## ATP16 (ATP synthase subunit delta, mitochondrial), Candida albicans

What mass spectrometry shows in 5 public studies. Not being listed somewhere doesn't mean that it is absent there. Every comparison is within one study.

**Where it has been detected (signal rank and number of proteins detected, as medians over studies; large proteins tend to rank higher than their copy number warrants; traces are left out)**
  cultured cells | no. 740 of 3600 (3 studies, 320 to 1200)
  bone marrow-derived macrophages (Mus musculus with Candida albicans) | no. 3400 of 9300 (1 study)

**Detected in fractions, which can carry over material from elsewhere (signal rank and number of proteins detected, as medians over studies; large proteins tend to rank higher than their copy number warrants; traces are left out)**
  cultured cells, mitochondria | no. 160 of 2000 (1 study)

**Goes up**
  YNB-NAG vs YNB minimal medium, in Candida albicans SC5314 cells: 2.2× (n=4)